Title: Torsin-3A (TOR3A), Homo sapiens

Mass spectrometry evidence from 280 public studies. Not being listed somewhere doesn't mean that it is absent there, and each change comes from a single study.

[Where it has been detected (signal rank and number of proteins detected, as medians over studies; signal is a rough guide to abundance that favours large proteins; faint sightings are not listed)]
- kidney endothelial cells; #1100 of 8500 (1 study)
- brain endothelial cells; #1100 of 8500 (1 study)
- lung endothelial cells; #1100 of 8500 (1 study)
- aortic endothelial cells; #1200 of 8600 (1 study)
- germinal vesicle oocytes; #1100 of 6000 (1 study)
- RT-112 cells; #730 of 2600 (1 study)
- OV231 cells; #1400 of 7200 (1 study)
- liver endothelial cells; #1500 of 8400 (1 study)
- blood outgrowth endothelial cells; #1600 of 8300 (1 study)
- cardiac endothelial cells; #1600 of 8400 (1 study)
- KM12C cells; #1500 of 6800 (1 study)
- KM12SM cells; #1800 of 6700 (1 study)
- VM-Cub-1 cells; #1200 of 2400 (1 study)
- osteosarcoma cells; #2400 of 7100 (1 study)
- cultured cancer cells; #2800 of 8300 (1 study)
- A549 cells (Homo sapiens with Human adenovirus C serotype 5); #2300 of 5600 (1 study)
- MCF7 and T47D cells; #2800 of 7400 (1 study)
- KG-1a cells; #2500 of 6000 (1 study)
- giant cell tumor of bone cells; #2700 of 7000 (1 study)
- Flp-In T-REx 293 cells; #3000 of 8300 (1 study)
- CD4+ T cells; #2900 of 7700 (1 study)
- proximal tubular epithelial cells; #2600 of 6400 (1 study)
- A2780 cells; #2900 of 7600 (2 studies, 2700 to 3100)
- SD-1 cells; #2600 of 5700 (1 study)
- OV81.2 cells; #2900 of 7200 (1 study)
- Kasumi-1 cells; #2600 of 5900 (1 study)
- occipital artery; #2200 of 4200 (1 study)
- temporal artery; #2200 of 4200 (1 study)
- HCCLM3 cells; #2700 of 5800 (1 study)
- monocyte-derived macrophages; #2700 of 5700 (3 studies, 2500 to 3700)
- osteoblasts; #3000 of 7100 (1 study)
- lentoid bodies; #3400 of 8700 (1 study)
- AGS cells; #2900 of 6500 (2 studies, 1100 to 4800)
- HPAC cells; #2900 of 6100 (1 study)
- SCaBER cells; #2700 of 5400 (1 study)
- ML-2 cells; #2800 of 5800 (1 study)
- AML cells; #2800 of 5700 (1 study)
- monocyte-derived mature dendritic cells (Homo sapiens with Human alphaherpesvirus 1); #2300 of 3900 (1 study)
- SKM-1 cells; #2900 of 6000 (1 study)
- LS1034 cells; #3300 of 7900 (1 study)
- HUVEC; #3600 of 8900 (2 studies, 1100 to 6000)
- Burkitt lymphoma tumor; #2600 of 4900 (1 study)
- KG-1 cells; #3000 of 6000 (1 study)
- OCI-AML2 cells; #3000 of 6100 (1 study)
- BT-20 cells; #3400 of 8100 (1 study)
- iPSC-derived cardiomyocytes; #4000 of 11000 (1 study)
- HL-60 cells; #2900 of 5500 (4 studies, 2100 to 3900)
- bone marrow mesenchymal stem cells; #3200 of 7100 (1 study)
- monocyte-derived mature dendritic cells; #2400 of 3900 (1 study)
- A549 cells (Homo sapiens with Influenza A virus); #3600 of 8600 (3 studies, 2100 to 4000)
- MCF7 cells; #3300 of 7200 (11 studies, middle half 2700 to 3400)
- mature monocyte-derived dendritic cells; #2400 of 3800 (1 study)
- U-937 cells; #3000 of 5800 (1 study)
- Flp-In 293 cells; #3500 of 7700 (1 study)
- PEO1 cells; #3200 of 6300 (1 study)
- H4 cells; #2900 of 5100 (1 study)
- hESC-derived organoids; #3400 of 7200 (1 study)
- THP-1 cells; #3000 of 5400 (6 studies, 2300 to 4000)
- OCI-AML5 cells; #3100 of 5900 (1 study)
- A549-hACE2 cells; #3300 of 6700 (1 study)
- K562 cells; #3300 of 6600 (14 studies, middle half 2300 to 4300)
- QBI-293 cells; #3400 of 7000 (1 study)
- MM.1S cells; #3400 of 6900 (4 studies, 1500 to 3700)
- A549-hACE2 cells (Homo sapiens with Severe acute respiratory syndrome coronavirus 2); #3400 of 6700 (1 study)
- MOLM-13 cells; #3400 of 6600 (2 studies, 1900 to 4800)
- lymphoma cell lines; #4000 of 9100 (1 study)
- colorectal tumor; #4200 of 10000 (1 study)
- GAMG cells; #3500 of 7000 (2 studies, 2800 to 4200)
- PC-3 cells; #3600 of 7500 (2 studies, 2900 to 4400)
- HaCaT cells; #3800 of 8400 (3 studies, 1300 to 5200)
- HT-1080 cells; #3900 of 8500 (2 studies, 3700 to 4000)
- D283 Med cells; #4100 of 9600 (1 study)
- NCI-H929 cells; #3900 of 8500 (1 study)
- CD8+ CAR-T cells; #3400 of 6400 (1 study)
- ME-1 cells; #3200 of 5800 (1 study)
- MDA-MB-231 cells; #3800 of 7900 (2 studies, 2900 to 4700)
- 1321N1 cells; #4400 of 11000 (1 study)
- MDA-MB-468 cells; #4000 of 8800 (2 studies, 3900 to 4100)
- Calu-3 cells; #3700 of 7400 (1 study)
- cultured adipocytes; #3300 of 6000 (1 study)
- A549-ACE2 cells (Homo sapiens with Severe acute respiratory syndrome-related coronavirus); #3300 of 5700 (1 study)
- K029A cells; #3500 of 6600 (1 study)
- A549-ACE2 cells (Homo sapiens with Severe acute respiratory syndrome coronavirus 2); #3300 of 5700 (3 studies, 3100 to 3400)
- MIA PaCa-2 cells; #3400 of 6100 (3 studies, 3300 to 3600)
- Panc-1 cells; #3900 of 7800 (3 studies, 200 to 4800)
- A549-ACE2 cells; #3300 of 5700 (3 studies, 3100 to 3600)
- BE(2)-C cells; #3800 of 7400 (1 study)
- CD4+ CAR-T cells; #3200 of 5100 (1 study)
- RD cells; #3900 of 7700 (2 studies, 3400 to 4400)
- LNCaP cells; #3600 of 6600 (3 studies, 3200 to 4400)
- MCF10A cells; #3800 of 7300 (4 studies, 1900 to 6000)
- H460 cells; #3600 of 6500 (1 study)
- HEK293 cells; #3900 of 7400 (20 studies, middle half 2900 to 4500)
- NCI-H660 cells; #4400 of 9500 (1 study)
- glioma stem cells; #4200 of 8500 (2 studies, 2000 to 6400)
- H441 cells; #4000 of 7700 (2 studies, 4000 to 4100)
- GP2d cells; #3600 of 6200 (1 study)
- cultured breast cell line; #3800 of 6900 (1 study)
- A549 cells; #3900 of 7100 (18 studies, middle half 3300 to 4500)
- A375 cells; #3700 of 6500 (6 studies, 1800 to 5100)
- LM2 cells; #3900 of 7100 (1 study)
- SET-2 cells; #3500 of 5900 (1 study)
- MM6 cells; #3600 of 5900 (1 study)
- Hs 578T cells; #3500 of 5800 (1 study)
- A549 cells (Homo sapiens with Simian adenovirus Y25 with Severe acute respiratory syndrome coronavirus 2); #3700 of 6400 (1 study)
- HEK293T cells; #3900 of 7200 (16 studies, middle half 3200 to 4700)
- dermal fibroblasts; #3900 of 7100 (2 studies, 2800 to 5000)
- N/TERT-1 keratinocytes; #3900 of 6900 (1 study)
- liver; #3100 of 4500 (1 study)
- soleus muscle; #3500 of 5800 (1 study)
- HEL cells; #3500 of 5500 (1 study)
- Caco-2 cells (Homo sapiens with Severe acute respiratory syndrome coronavirus 2); #4000 of 7400 (1 study)
- SEM cells; #4200 of 8100 (1 study)
- Caco-2 cells; #4000 of 7400 (1 study)
- NB4 cells; #3700 of 6000 (1 study)
- SW1463 cells; #4400 of 8600 (1 study)
- Mono-Mac-6 cells; #3700 of 6000 (1 study)
- SW480 cells; #4200 of 7700 (4 studies, 1300 to 4500)
- UT-7 cells; #3700 of 5900 (1 study)
- vertebra bone marrow; #3500 of 5400 (1 study)
- dermal microvascular endothelial cells; #3900 of 6500 (1 study)
- HEL92.1.7 cells; #3700 of 5800 (1 study)
- mesangial cells; #4000 of 6800 (1 study)
- HAP1 cells; #4200 of 7400 (6 studies, 3600 to 5700)
- cancer cell lines; #3900 of 6600 (1 study)
- lung tumor; #4000 of 6800 (2 studies, 3900 to 4100)
- SW620 cells; #4000 of 6800 (3 studies, 1100 to 4000)
- trophectoderm-like cells; #4500 of 8600 (1 study)
- RKO cells; #4000 of 6700 (2 studies)
- MelJuSo cells; #4000 of 6700 (1 study)
- SaOS-2 cells; #3600 of 5400 (2 studies, 2300 to 4900)
- iPSC-derived dopaminergic neurons; #4600 of 8800 (1 study)
- iPSC-derived macrophages; #4700 of 9100 (1 study)
- tumor pericytes; #3700 of 5600 (1 study)
- SK-N-BE(2) cells; #3800 of 6000 (1 study)
- pelvis bone marrow; #3700 of 5500 (1 study)
- induced pluripotent stem cells; #4400 of 8000 (7 studies, 3200 to 5600)
- kidney; #4000 of 6400 (1 study)
- 22Rv1 cells; #4100 of 6700 (3 studies, 3200 to 4300)
- NB1 cells; #4600 of 8300 (2 studies, 4500 to 4700)
- PL-21 cells; #3800 of 5700 (1 study)
- cancer-associated fibroblasts; #4000 of 6400 (1 study)
- organotypic epidermis; #4200 of 6700 (1 study)
- fibroblasts; #4400 of 7300 (1 study)
- Calu-3 cells (Homo sapiens with Severe acute respiratory syndrome coronavirus 2); #4400 of 7400 (2 studies, 3900 to 4900)
- Jurkat cells; #4600 of 8100 (4 studies, 2600 to 5200)
- pancreatic cancer cells; #4100 of 6300 (3 studies, 2600 to 4400)
- 293T cells; #4500 of 7600 (1 study)
- fibroblasts (Homo sapiens with Murine respirovirus); #4400 of 7300 (1 study)
- prostate cancer cells; #4800 of 8400 (2 studies, 3900 to 5600)
- umbilical vein endothelial cells; #4200 of 6500 (1 study)
- HEK293 Flp-In cells; #4800 of 8400 (1 study)
- embryoid bodies; #5100 of 9500 (1 study)
- bone marrow mesenchymal stromal cells; #4000 of 5800 (1 study)
- EOL-1 cells; #4000 of 5900 (1 study)
- 293T cells (Homo sapiens with Severe acute respiratory syndrome coronavirus 2); #4600 of 7600 (1 study)
- PLB-985 cells; #4100 of 5900 (1 study)
- OPM-2 cells; #4800 of 8100 (1 study)
- Ramos cells; #4400 of 6700 (2 studies, 4300 to 4400)
- head and neck squamous cell carcinoma tumor; #5100 of 9200 (1 study)
- OVCAR-3 cells; #5000 of 8700 (2 studies, 4900 to 5000)
- SU.86.86 cells; #4800 of 7900 (1 study)
- HMy2.C1R cells; #4700 of 7700 (1 study)
- U-87 MG cells; #4800 of 7900 (2 studies, 4500 to 5100)
- KYSE-270 cells; #4900 of 8300 (1 study)
- JJN-3 cells; #5000 of 8400 (1 study)
- OCI-AML3 cells; #4200 of 6000 (1 study)
- Mast97 cells; #5100 of 8700 (1 study)
- glioblastoma cells; #5100 of 8700 (2 studies, 5000 to 5300)
- MFM223 and MDA-MB-231 cells; #4600 of 6900 (1 study)
- SH-SY5Y cells; #5200 of 8600 (8 studies, middle half 3700 to 5400)
- RC-K8 cells; #5000 of 7800 (1 study)
- fibroblasts (Homo sapiens with Human betaherpesvirus 5); #4700 of 6900 (1 study)
- microglia; #4800 of 7200 (1 study)
- LS180 cells; #5900 of 11000 (1 study)
- foreskin fibroblasts; #5400 of 9000 (1 study)
- T-ALL cells; #4900 of 7500 (1 study)
- Huh7 cells (Homo sapiens with Severe acute respiratory syndrome coronavirus 2); #5000 of 7600 (1 study)
- endothelial colony forming cells; #5200 of 8300 (1 study)
- SNU-C5 cells (Homo sapiens with Escherichia coli); #5500 of 9100 (1 study)
- Merkel cell carcinoma xenograft tumor (Homo sapiens with Mus musculus); #6000 of 11000 (1 study)
- HCT116 cells; #4900 of 7200 (7 studies, 1200 to 5600)
- U2OS cells; #5200 of 8000 (5 studies, 1300 to 6200)
- SNU-C5 cells; #5200 of 8000 (1 study)
- WM239A cells; #5000 of 7100 (1 study)
- Huh7 cells; #5800 of 9200 (2 studies, 4900 to 6600)
- ovarian tumor; #5700 of 8900 (1 study)
- embryonic stem cells; #5800 of 9300 (2 studies, 5600 to 6000)
- pancreatic tumor; #5300 of 7600 (1 study)
- ARPE-19 cells; #5600 of 8300 (1 study)
- NALM-6 cells; #5600 of 8100 (1 study)
- LP-1 cells; #5600 of 8100 (1 study)
- T-REx-293 cells; #5800 of 8900 (1 study)
- TT cells; #5700 of 8100 (1 study)
- MAST109 cells; #5900 of 8700 (1 study)
- SK-MEL-28 cells; #7300 of 11000 (1 study)

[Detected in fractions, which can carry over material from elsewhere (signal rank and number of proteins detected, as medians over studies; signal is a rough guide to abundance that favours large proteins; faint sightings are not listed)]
- SHEP21N cells, membranes; #540 of 3200 (1 study)
- A549 cells, early endosomes (Homo sapiens with Influenza A virus); #960 of 7400 (1 study)
- A549 cells, late endosomes (Homo sapiens with Influenza A virus); #1100 of 7200 (1 study)
- HEK293T cells, REEP5-positive ER membrane vesicles; #810 of 3700 (1 study)

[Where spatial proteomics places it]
- endoplasmic reticulum; HEK293 cells, SGBS adipocytes, CFBE41o- cells, A549 cells

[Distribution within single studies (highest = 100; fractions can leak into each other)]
- T47D cells 100, MCF7 cells 93, CAL-51 cells 75, BT-20 cells 68, down to HCC1143 cells 44
- KG-1a cells 100, SD-1 cells 92, Kasumi-1 cells 84, ML-2 cells 79, down to MV4-11 cells 13
- HEK293T cells 100, SK-N-AS cells 64, CAL-33 cells 54, Jurkat cells 38
- HEK293T cells 100, RPE1 cells 62, HCT116 cells 48, U2OS cells 48
- HPAC cells 100, MIA PaCa-2 cells 66, PANC-1 cells 37, AsPC-1 cells 16, down to SW1990 cells 10
- fractions of HEK293T cells: REEP5-positive ER membrane vesicles 100, microsomes 14, whole 7
- fractions of HEK293T cells: SEC61b-positive ER membrane vesicles 100, microsomes 28, whole 14

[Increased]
- 22Rv1 prostate cancer cells vs benign RWPE-1 cells, both in MEM, in human 22Rv1 prostate cancer cells vs human RWPE-1 benign prostate epithelial cells: 1.7x (n=3)
- riboflavin-deficient vs 1 µM riboflavin medium, 144 h, in human A375 melanoma cells: 2.2x (n=5)
- term vs second trimester gestation, in extracellular vesicles isolated from human amniotic fluid: 2.6x (n=6)
- 96 h after BCR stimulation vs before stimulation, in primary chronic lymphocytic leukemia B cells from peripheral blood of patients, cultured ex vivo: 4x (n=6)
- LIN28B siRNA vs non-targeting control siRNA, in human Daoy medulloblastoma cells: 1.5x (n=3)
- YME1L siRNA vs control siRNA, in wild type, in mitochondria isolated from human HEK293 cells: 2.1x (n=3)
- chronic BRAF-inhibitor resistant vs parental, both DMSO-treated, in human K029A melanoma cells: 1.4x (n=3)
- imatinib-resistant ImR vs parental K562, both drug-free, in human K562 chronic myeloid leukemia cells and their imatinib-resistant derivative ImR: 2.6x (n=4)
- differentiation day 3 (72 h) vs proliferating myoblasts (day -1), in immortalized human KM155C25 skeletal muscle satellite cells: 1.3x (n=3)
- differentiation day 4 (96 h) vs proliferating myoblasts (day -1), in immortalized human KM155C25 skeletal muscle satellite cells: 1.6x (n=3)
- LNCaP prostate cancer cells vs benign RWPE-1 cells, both in MEM, in human LNCaP prostate cancer cells vs human RWPE-1 benign prostate epithelial cells: 2.5x (n=3)
- radioresistant OE33R vs parental radiosensitive OE33P, in human OE33 oesophageal adenocarcinoma cells: 1.6x (n=4)
- JNJ-64619178 plus indisulam (96 h) vs DMSO, in human PSN1 pancreatic cancer cells: 1.6x (n=8)
- day 18 vs day 0 of neuronal induction, 3D culture, in human ReNcell neural stem cells differentiated into neurons: 1.4x (n=2)
- CTCF degradation by IAA (24 h) vs untreated, in human SEM B-cell acute lymphoblastic leukemia cells carrying an auxin-inducible degron on CTCF: 1.3x (n=3)
- differentiated vs undifferentiated, wild type, in human SH-SY5Y neuroblastoma cells: 2.3x (n=3)
- MVA infection with cytosine arabinoside (12 h) vs mock-infected (12 h), in PMA-differentiated human THP-1 macrophages: 1.6x (n=2)

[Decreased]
- PR8 wild-type influenza A virus infection vs mock, in human A549 cells: 1.5x (n=6)
- PR8 virus with NS1 F103/M106 infection vs mock, in human A549 cells: 1.7x (n=6)
- 3D culture vs 2D adherent culture, control shGFP cells, in human A673 Ewing sarcoma cells: 1.3x (n=3)
- cysteine vs untreated, in human cultured cells: 2x (n=3)
- 5 µM FRB44 vs untreated, in patient-derived GNS166 glioma stem cells cultured as adherent neural stem cell cultures: 1.7x (n=4)
- 5 µM FRB56 vs untreated, in patient-derived GNS166 glioma stem cells cultured as adherent neural stem cell cultures: 1.5x (n=4)
- chronic heat stress 39 °C for 1 day vs 37 °C, Hsp90α knockout, in human HEK293T cells: 1.6x (n=3)
- induced hepatocytes vs iPSCs, both control, in induced hepatocytes differentiated from human iPSCs in culture vs human induced pluripotent stem cells: quantified only in iPSC control (n=5)
- day 10 vs day 0 of neuronal differentiation, in H9 human embryonic stem cells differentiating into induced neurons by NGN2 induction: 1.5x (n=2)
- day 7 of neuronal induction vs undifferentiated iPSCs, in human iPSC-derived cells carrying doxycycline-inducible NGN2, cultured feeder-free: 1.9x (n=3)
- iPSC-derived endothelial cells (day 21) vs undifferentiated iPSCs, in human iPSC-derived endothelial cells vs human induced pluripotent stem cells: 2.8x (n=3)
- day 4 of differentiation vs day 0 iPSCs, in human Ff-I01 iPSCs differentiated into hepatocyte-like cells in 2D culture: 1.5x (n=2)
- day 11 of differentiation vs day 0 iPSCs, in human Ff-I01 iPSCs differentiated into hepatocyte-like cells in 2D culture: 2.1x (n=3)
- day 13 of differentiation vs day 0 iPSCs, in human Ff-I01 iPSCs differentiated into hepatocyte-like cells in 2D culture: 3.3x (n=3)
- day 21 of differentiation vs day 0 iPSCs, in human Ff-I01 iPSCs differentiated into hepatocyte-like cells in 2D culture: 2.6x (n=3)
- erdafitinib-resistant vs parental, in human JMSU1 bladder cancer cells: 1.6x (n=3)
- 10 nM R1881 vs ethanol vehicle, in human LNCaP cells grown in charcoal-stripped serum medium: 2x (n=3)
- compound T (48 h) vs DMSO, in human LNCaP cells: 3.1x (n=3)
- long-term estrogen-deprived (LTED) vs parental, both serum-starved and unstimulated, in human MCF7 breast cancer cells: 2.8x (n=3)
- long-term estrogen-deprived (LTED) cells in their own estrogen-free medium vs parental cells in normal medium, in human MCF7 breast cancer cells: 1.9x (n=3)
- long-term estrogen deprivation vs parental regular medium, in human MCF7 breast cancer cells: 1.8x (n=3)
- radioresistant vs parental (radiosensitive), in human MDA-MB-231 triple-negative breast cancer cells: 2.8x (n=3)
- M1 polarization (LPS + IFN-gamma) vs M2 polarization (IL-4 + IL-13), in in vitro polarized macrophages derived from blood monocytes of healthy donors: 1.8x (n=3)
- doxycycline-induced CDS2 knockout vs DMSO vehicle, in human OMM2.5 uveal melanoma cells expressing Cas9 with a doxycycline-inducible CDS2 sgRNA: 1.4x (n=3)
- 5 uM brequinar (7 days) vs DMSO, in human PaTu-8902 pancreatic cancer cells: 1.6x (n=3)
- compound T (48 h) vs DMSO, in human PC3 cells: 4.9x (n=3)
- 10 µM TBBPA vs DMSO (4 days), in in vitro differentiated human SGBS adipocytes: 2.1x (n=4)
- 10 µM TBBPA vs DMSO (8 days), in in vitro differentiated human SGBS adipocytes: 4.3x (n=4)
- TBXT-inhibiting DARPin D4 vs control DARPin E3_5, both with non-targeting sgRNA, in human UM-Chor1 chordoma cells expressing Cas9: 2.7x (n=3)
- TBXT-inhibiting DARPin D4 vs control DARPin E3_5, both with IGFBP3 knockout, in human UM-Chor1 chordoma cells expressing Cas9: 2x (n=3)

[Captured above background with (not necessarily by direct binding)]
- HA-SARS-CoV-2 ORF3 pull-down vs control pull-down, in anti-HA pull-downs from human A549 cells expressing HA-tagged viral proteins: 3.8x (n=4)
- IL-12alpha co-IP vs empty vector, both UV-irradiated, in co-immunoprecipitates from transfected human cells: 3.9x (n=3)
- IL-23alpha co-IP vs empty vector, both UV-irradiated, in co-immunoprecipitates from transfected human cells: 4.3x (n=3)
- wild-type envelope pull-down vs control pull-down, in anti-FLAG pull-downs from human HaCaT keratinocytes expressing FLAG-tagged dengue virus envelope protein: quantified only in HaCaT WT E (n=3)
- E273T envelope pull-down vs control pull-down, in anti-FLAG pull-downs from human HaCaT keratinocytes expressing FLAG-tagged dengue virus envelope protein: quantified only in HaCaT E273T (n=3)
- TurboID-NUDT5 vs TurboID-GFP, in streptavidin pull-downs from human HEK293 Flp-In cells expressing doxycycline-induced TurboID-NUDT5, grown with adenosine and biotin vs streptavidin pull-downs from human HEK293 Flp-In cells expressing doxycycline-induced TurboID-GFP, grown with adenosine and biotin: 2.1x (n=3)
- GPER1-APEX2 proximity labelling vs APEX2-NES control, in streptavidin pull-downs of biotinylated proteins from human HEK293T cells transiently expressing APEX2 fusion proteins: 31x (n=3)
- GPER1-APEX2 with estradiol vs APEX2-NES control, in streptavidin pull-downs of biotinylated proteins from human HEK293T cells transiently expressing APEX2 fusion proteins: 46x (n=3)
- PLD3-FLAG pull-down vs untagged PLD3 control, in anti-FLAG pull-downs from human HEK293T cells co-expressing PLD3 and FICD: quantified only in PLD3-FLAG bait (n=3)

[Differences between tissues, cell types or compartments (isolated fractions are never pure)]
- membrane/organelle fraction vs cytosol, resting cells, in Homo sapiens CD4+ T cells: 5.8x higher (n=3)
- exomeres vs extracellular vesicle pellet, 2D culture, in conditioned medium of human DiFi colorectal cancer cells: quantified only in EV pellet 2D (n=3)
- supermeres vs extracellular vesicle pellet, 2D culture, in conditioned medium of human DiFi colorectal cancer cells: quantified only in EV pellet 2D (n=3)
- microsomes vs cell lysate, in human HEK293T cells expressing cleavable epitope-tagged REEP5: 1.9x higher (n=3)
- microsomes vs cell lysate, in human HEK293T cells expressing cleavable epitope-tagged SEC61b: 1.9x higher (n=3)
- hiPS cells vs HEK293 cells, both carrying inducible KRAB-dCas9, in Homo sapiens: 3.5x lower (n=3)